At4g15640 (Adenylyl cyclase), Arabidopsis thaliana

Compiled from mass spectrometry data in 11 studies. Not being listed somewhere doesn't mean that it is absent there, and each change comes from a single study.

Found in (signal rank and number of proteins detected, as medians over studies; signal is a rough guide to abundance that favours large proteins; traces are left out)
* root [rank 2900 of 6600 (3 studies, 2300 to 3200)]
* seedling [rank 2900 of 5000 (3 studies, 2100 to 4200)]
* whole plant [rank 2900 of 4300 (2 studies, 2500 to 3300)]

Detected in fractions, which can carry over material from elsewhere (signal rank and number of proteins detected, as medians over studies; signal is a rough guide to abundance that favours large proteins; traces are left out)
* cultured cells, clathrin-coated vesicles [rank 550 of 3400 (1 study)]

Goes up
* ciaf1-1 mutant vs wild type Col-0 — leaves of mature rosette of Arabidopsis thaliana — 1.4× (n=2)
* carbon starvation vs control with carbon, in atg5 knockout — Arabidopsis thaliana plants — 1.9× (n=4)
* carbon starvation vs control with carbon, in atg7 knockout — Arabidopsis thaliana plants — 1.9× (n=4)
* carbon starvation vs control with carbon, in atg8 nine-gene mutant — Arabidopsis thaliana plants — 2.3× (n=4)

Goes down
* 48 h white light vs 0 h (etiolated) — whole seedlings of Arabidopsis thaliana Col-0 grown 3 days in the dark — 1.7× (n=3)

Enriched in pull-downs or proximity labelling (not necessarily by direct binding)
* mtIF3-HA pull-down vs wild-type control pull-down — anti-HA pull-downs from mitochondria purified from Arabidopsis thaliana — 26× (n=2)